**EIF3E (Eukaryotic translation initiation factor 3 subunit E) in Canis lupus [A0A8C0QGD6]**

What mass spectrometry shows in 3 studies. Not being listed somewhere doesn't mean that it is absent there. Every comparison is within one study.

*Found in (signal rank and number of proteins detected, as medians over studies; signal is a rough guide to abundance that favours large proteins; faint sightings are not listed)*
  endothelial colony-forming cells: rank 1100 of 7200 (1 study)
  mammary tumor: rank 720 of 2000 (1 study)

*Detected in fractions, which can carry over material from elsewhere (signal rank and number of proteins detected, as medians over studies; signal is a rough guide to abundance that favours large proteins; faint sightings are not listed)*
  dog uterine stromal cells, extracellular vesicles: rank 650 of 2200 (1 study)